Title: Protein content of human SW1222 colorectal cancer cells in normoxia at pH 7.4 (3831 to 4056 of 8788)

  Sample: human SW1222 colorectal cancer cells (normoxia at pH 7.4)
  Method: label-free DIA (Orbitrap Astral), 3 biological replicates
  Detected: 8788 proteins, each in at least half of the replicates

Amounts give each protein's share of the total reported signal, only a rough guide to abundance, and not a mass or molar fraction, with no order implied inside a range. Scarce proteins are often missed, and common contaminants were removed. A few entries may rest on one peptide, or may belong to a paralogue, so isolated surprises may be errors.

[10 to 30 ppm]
gene,protein name
ABHD17C,Alpha/beta hydrolase domain-containing protein 17C
ABHD6,Monoacylglycerol lipase ABHD6
ACAP2,"Arf-GAP with coiled-coil, ANK repeat and PH domain-containing protein 2"
ACOT2,"Acyl-coenzyme A thioesterase 2, mitochondrial"
ADO,2-aminoethanethiol dioxygenase
AGAP1,"Arf-GAP with GTPase, ANK repeat and PH domain-containing protein 1"
AKT1,RAC-alpha serine/threonine-protein kinase
ALG8,"Dolichyl pyrophosphate Glc1Man9GlcNAc2 alpha-1,3-glucosyltransferase"
ANKRD52,Serine/threonine-protein phosphatase 6 regulatory ankyrin repeat subunit C
ANLN,Anillin
AP1G2,AP-1 complex subunit gamma-like 2
AP1S1,AP-1 complex subunit sigma-1A
APOBEC3B,DNA dC->dU-editing enzyme APOBEC-3B
APOOL,MICOS complex subunit MIC27
APP,Amyloid-beta precursor protein
AREG,Amphiregulin
ARHGEF12,Rho guanine nucleotide exchange factor 12
ASB6,Ankyrin repeat and SOCS box protein 6
ASF1A,Histone chaperone ASF1A
ATG12,Ubiquitin-like protein ATG12
ATL2,Atlastin-2
ATL3,Atlastin-3
ATP11C,Phospholipid-transporting ATPase IG
AUTS2,Autism susceptibility gene 2 protein
BAG1,BAG family molecular chaperone regulator 1
BCL2L13,Bcl-2-like protein 13
BCL7C,B-cell CLL/lymphoma 7 protein family member C
CANT1,Soluble calcium-activated nucleotidase 1
CARMIL1,F-actin-uncapping protein LRRC16A
CASP7,Caspase-7
CAVIN1,Caveolae-associated protein 1
CCDC14,Coiled-coil domain-containing protein 14
CCNB2,G2/mitotic-specific cyclin-B2
CCSER2,Serine-rich coiled-coil domain-containing protein 2
CD59,CD59 glycoprotein
CD63,CD63 antigen
CDC20,Cell division cycle protein 20 homolog
CDC40,Pre-mRNA-processing factor 17
CDK7,Cyclin-dependent kinase 7
CEP170,Centrosomal protein of 170 kDa
CHMP3,Charged multivesicular body protein 3
CKAP2,Cytoskeleton-associated protein 2
CLASP1,CLIP-associating protein 1
CLASRP,CLK4-associating serine/arginine rich protein
CNNM4,Metal transporter CNNM4
COG1,Conserved oligomeric Golgi complex subunit 1
COG3,Conserved oligomeric Golgi complex subunit 3
COG4,Conserved oligomeric Golgi complex subunit 4
CPOX,"Oxygen-dependent coproporphyrinogen-III oxidase, mitochondrial"
CTNNA2,Catenin alpha-2
CTTNBP2NL,CTTNBP2 N-terminal-like protein
CWF19L2,CWF19-like protein 2
CXADR,Coxsackievirus and adenovirus receptor
CYSTM1,Cysteine-rich and transmembrane domain-containing protein 1
DAXX,Death domain-associated protein 6
DCAF1,DDB1- and CUL4-associated factor 1
DCTN3,Dynactin subunit 3
DCTN6,Dynactin subunit 6
DDB2,DNA damage-binding protein 2
DHX8,ATP-dependent RNA helicase DHX8
DROSHA,Ribonuclease 3
DUS1L,tRNA-dihydrouridine(16/17) synthase [NAD(P)(+)]-like
DVL2,Segment polarity protein dishevelled homolog DVL-2
EFL1,Elongation factor-like GTPase 1
EHMT2,Histone-lysine N-methyltransferase EHMT2
EIF2B2,Translation initiation factor eIF2B subunit beta
EIF2D,Eukaryotic translation initiation factor 2D
EIF4G3,Eukaryotic translation initiation factor 4 gamma 3
EMSY,BRCA2-interacting transcriptional repressor EMSY
EOGT,EGF domain-specific O-linked N-acetylglucosamine transferase
EP400,E1A-binding protein p400
EPB41L1,Band 4.1-like protein 1
ERCC6L,DNA excision repair protein ERCC-6-like
ERI3,ERI1 exoribonuclease 3
ERN2,Serine/threonine-protein kinase/endoribonuclease IRE2
EXOC5,Exocyst complex component 5
EXOC6,Exocyst complex component 6
FAIM,Fas apoptotic inhibitory molecule 1
FAM234A,Protein FAM234A
FHOD1,FH1/FH2 domain-containing protein 1
FUT8,"Alpha-(1,6)-fucosyltransferase"
GALNT12,Polypeptide N-acetylgalactosaminyltransferase 12
GET4,Golgi to ER traffic protein 4 homolog
GINS1,DNA replication complex GINS protein PSF1
GLMN,Glomulin
GMNN,Geminin
GOPC,Golgi-associated PDZ and coiled-coil motif-containing protein
GORASP1,Golgi reassembly-stacking protein 1
GSTT1,Glutathione S-transferase theta-1
GTF3C2,General transcription factor 3C polypeptide 2
HABP4,Intracellular hyaluronan-binding protein 4
HEATR5B,HEAT repeat-containing protein 5B
HSPA13,Heat shock 70 kDa protein 13
ICOSLG,ICOS ligand
IGLL5,Immunoglobulin lambda-like polypeptide 5
IPO8,Importin-8
IPO9,Importin-9
IPPK,Inositol-pentakisphosphate 2-kinase
KALRN,Kalirin
KAT7,Histone acetyltransferase KAT7
KMT2A,Histone-lysine N-methyltransferase 2A
LAMC2,Laminin subunit gamma-2
LIN54,Protein lin-54 homolog
LIN9,Protein lin-9 homolog
LPCAT3,Lysophospholipid acyltransferase 5
LRCH3,DISP complex protein LRCH3
LRRK1,Leucine-rich repeat serine/threonine-protein kinase 1
LZTFL1,Leucine zipper transcription factor-like protein 1
MAP3K7,Mitogen-activated protein kinase kinase kinase 7
MAP4K3,Mitogen-activated protein kinase kinase kinase kinase 3
MARK2,Serine/threonine-protein kinase MARK2
MED15,Mediator of RNA polymerase II transcription subunit 15
MED27,Mediator of RNA polymerase II transcription subunit 27
MELK,Maternal embryonic leucine zipper kinase
MKNK1,MAP kinase-interacting serine/threonine-protein kinase 1
MLYCD,"Malonyl-CoA decarboxylase, mitochondrial"
MON2,Protein MON2 homolog
MPHOSPH6,M-phase phosphoprotein 6
MSRB2,"Methionine-R-sulfoxide reductase B2, mitochondrial"
MTA3,Metastasis-associated protein MTA3
MTCL2,Microtubule cross-linking factor 2
MTFR1,Mitochondrial fission regulator 1
MTPAP,"Poly(A) RNA polymerase, mitochondrial"
MYEF2,Myelin expression factor 2
MYORG,Myogenesis-regulating glycosidase
NAA20,N-alpha-acetyltransferase 20
NDE1,Nuclear distribution protein nudE homolog 1
NDUFA8,NADH dehydrogenase [ubiquinone] 1 alpha subcomplex subunit 8
NDUFAF1,"Complex I intermediate-associated protein 30, mitochondrial"
NECTIN2,Nectin-2
NELFCD,Negative elongation factor C/D
NFIA,Nuclear factor 1 A-type
NME3,Nucleoside diphosphate kinase 3
NOMO2,BOS complex subunit NOMO2
NT5DC3,5'-nucleotidase domain-containing protein 3
NUCB2,Nucleobindin-2
NUP188,Nucleoporin NUP188
ORC5,Origin recognition complex subunit 5
OXR1,Oxidation resistance protein 1
OXSM,"3-oxoacyl-[acyl-carrier-protein] synthase, mitochondrial"
P4HA2,Prolyl 4-hydroxylase subunit alpha-2
PALD1,Paladin
PANK4,4'-phosphopantetheine phosphatase
PARG,Poly(ADP-ribose) glycohydrolase
PBXIP1,Pre-B-cell leukemia transcription factor-interacting protein 1
PLCD3,"1-phosphatidylinositol 4,5-bisphosphate phosphodiesterase delta-3"
PLEKHG3,Pleckstrin homology domain-containing family G member 3
POLR2L,"DNA-directed RNA polymerases I, II, and III subunit RPABC5"
POLR3A,DNA-directed RNA polymerase III subunit RPC1
POP4,Ribonuclease P protein subunit p29
PPP1R13B,Apoptosis-stimulating of p53 protein 1
PPP2R5C,Serine/threonine-protein phosphatase 2A 56 kDa regulatory subunit gamma isoform
PRKAR1B,cAMP-dependent protein kinase type I-beta regulatory subunit
PURB,Transcriptional regulator protein Pur-beta
QSOX1,Sulfhydryl oxidase 1
RAB15,Ras-related protein Rab-15
RAB22A,Ras-related protein Rab-22A
RAB32,Ras-related protein Rab-32
RAB3A,Ras-related protein Rab-3A
RAB3B,Ras-related protein Rab-3B
RARS2,"Probable arginine--tRNA ligase, mitochondrial"
RBBP5,Retinoblastoma-binding protein 5
RBM4B,RNA-binding protein 4B
REEP6,Receptor expression-enhancing protein 6
REL,Proto-oncogene c-Rel
RELCH,RAB11-binding protein RELCH
RHPN2,Rhophilin-2
RIOK1,Serine/threonine-protein kinase RIO1
RIOX1,Ribosomal oxygenase 1
RIPK1,Receptor-interacting serine/threonine-protein kinase 1
RNASEL,2-5A-dependent ribonuclease
RNF14,E3 ubiquitin-protein ligase RNF14
RNMT,mRNA cap guanine-N(7) methyltransferase
RPS4Y1,"Small ribosomal subunit protein eS4, Y isoform 1"
RREB1,Ras-responsive element-binding protein 1
S100P,Protein S100-P
SEL1L,Protein sel-1 homolog 1
SELENOO,"Protein adenylyltransferase SelO, mitochondrial"
SEPHS2,"Selenide, water dikinase 2"
SERPINI1,Neuroserpin
SKA1,SKA complex subunit 1
SLC25A36,Solute carrier family 25 member 36
SLU7,Pre-mRNA-splicing factor SLU7
SLX9,Ribosome biogenesis protein SLX9 homolog
SMARCA2,SWI/SNF-related matrix-associated actin-dependent regulator of chromatin subfamily A member 2
SOX2,Transcription factor SOX-2
SPECC1L,Cytospin-A
SPIN1,Spindlin-1
SRBD1,S1 RNA-binding domain-containing protein 1
STAG1,Cohesin subunit SA-1
STK38,Serine/threonine-protein kinase 38
SUN1,SUN domain-containing protein 1
SUPV3L1,"ATP-dependent RNA helicase SUPV3L1, mitochondrial"
SYVN1,E3 ubiquitin-protein ligase synoviolin
TAF6L,TAF6-like RNA polymerase II p300/CBP-associated factor-associated factor 65 kDa subunit 6L
TAP1,Antigen peptide transporter 1
TARBP2,RISC-loading complex subunit TARBP2
TENT4B,Terminal nucleotidyltransferase 4B
THAP12,52 kDa repressor of the inhibitor of the protein kinase
THAP4,Peroxynitrite isomerase THAP4
THG1L,Probable tRNA(His) guanylyltransferase
THOC7,THO complex subunit 7
TMEM87A,Transmembrane protein 87A
TNFRSF19,Tumor necrosis factor receptor superfamily member 19
TRAPPC6B,Trafficking protein particle complex subunit 6B
TRIM65,E3 ubiquitin-protein ligase TRIM65
TRMT10A,tRNA methyltransferase 10 homolog A
TTC9,Tetratricopeptide repeat protein 9A
TTK,Dual specificity protein kinase TTK
TYSND1,Peroxisomal leader peptide-processing protease
UBR2,E3 ubiquitin-protein ligase UBR2
UBXN4,UBX domain-containing protein 4
USP48,Ubiquitin carboxyl-terminal hydrolase 48
VKORC1,Vitamin K epoxide reductase complex subunit 1
WASH6P,WAS protein family homolog 6
WASHC5,WASH complex subunit 5
WDFY1,WD repeat and FYVE domain-containing protein 1
WDR11,WD repeat-containing protein 11
WDR20,WD repeat-containing protein 20
ZBTB7B,Zinc finger and BTB domain-containing protein 7B
ZCCHC7,Zinc finger CCHC domain-containing protein 7
ZCCHC8,Zinc finger CCHC domain-containing protein 8
ZMAT2,Zinc finger matrin-type protein 2
ZMYND8,MYND-type zinc finger-containing chromatin reader ZMYND8
ZNF428,Zinc finger protein 428
ZNF830,Zinc finger protein 830